== Caenorhabditis elegans C33F10.14 (Protein HTATIP2) ==

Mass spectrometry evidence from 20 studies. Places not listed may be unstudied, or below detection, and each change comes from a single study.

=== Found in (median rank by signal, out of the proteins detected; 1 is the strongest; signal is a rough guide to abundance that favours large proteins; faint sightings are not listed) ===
- whole organism — rank 1400 of 4500 (5 studies, 1100 to 2700)
- dauer larva — rank 1300 of 3100 (1 study)
- L4 larva — rank 2000 of 6000 (1 study)
- larva — rank 1500 of 3300 (1 study)
- whole body — rank 2000 of 5200 (6 studies, 1800 to 4200)
- young adult — rank 2100 of 5200 (2 studies, 1700 to 2500)
- intestine — rank 1300 of 2100 (1 study)
- adult worm — rank 1300 of 2100 (1 study)
- whole animal — rank 2100 of 5000 (3 studies, 1600 to 2800)

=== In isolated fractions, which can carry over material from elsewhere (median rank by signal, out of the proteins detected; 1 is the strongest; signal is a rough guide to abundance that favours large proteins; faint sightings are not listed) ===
- whole-animal lysate, soluble fraction — rank 1100 of 4000 (1 study)

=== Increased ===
- added Sip1 vs no added chaperone — insoluble fraction of lysate from non-synchronized hsp-17 deletion Caenorhabditis elegans heated at 37 °C — 3.3-fold (n=4)
- adult day 12 vs adult day 2, both control RNAi — whole adult Caenorhabditis elegans worms fed E. coli HT115 — 1.6-fold (n=5)

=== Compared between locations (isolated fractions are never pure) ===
- gonad vs intestine, single-worm tissue — Caenorhabditis elegans — 4.7-fold lower (n=6)
- gonad vs intestine — Caenorhabditis elegans — 4.6-fold lower (n=3)